Title: Xenopus laevis wrn (Bifunctional 3'-5' exonuclease/ATP-dependent helicase WRN)

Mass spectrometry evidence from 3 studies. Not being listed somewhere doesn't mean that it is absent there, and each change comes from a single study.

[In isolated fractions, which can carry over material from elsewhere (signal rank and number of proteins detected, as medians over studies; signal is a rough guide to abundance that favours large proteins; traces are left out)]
egg extract, chromatin [#93 of 1100 (2 studies, 89 to 97)]

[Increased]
sperm chromatin re-isolated from Xenopus laevis egg extract | UV-C irradiated DNA vs untreated DNA | 3.1-fold (n=4)
chromatin-bound proteins from sperm chromatin incubated in Xenopus laevis egg extract | UV-C (2000 J/m2) treated vs untreated sperm chromatin, both in mock-depleted extract | 12-fold (n=4)

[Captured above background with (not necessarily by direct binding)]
DNA-bead pull-downs from Xenopus laevis egg extract | DNA beads vs control | quantified only in DNA (n=4)